Sus scrofa PAPLN, Papilin, proteoglycan like sulfated glycoprotein

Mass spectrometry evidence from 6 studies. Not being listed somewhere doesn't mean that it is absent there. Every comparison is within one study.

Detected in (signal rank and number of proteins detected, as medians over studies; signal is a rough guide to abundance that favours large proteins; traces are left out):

• glomerulus [no. 110 of 1400 (1 study)]
• blood plasma [no. 450 of 1000 (1 study)]
• kidney [no. 1200 of 3300 (1 study)]
• lung [no. 2900 of 4600 (1 study)]
• pancreas [no. 3600 of 6900 (1 study)]

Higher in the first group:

• 6 months vs 0 months old, large-body Lijiang pigs, in longissimus dorsi muscle of large-body Lijiang pigs: 1.7× (n=3)
• 6 months vs 0 months old, small-body Lijiang pigs, in longissimus dorsi muscle of small-body Lijiang pigs: 1.6× (n=3)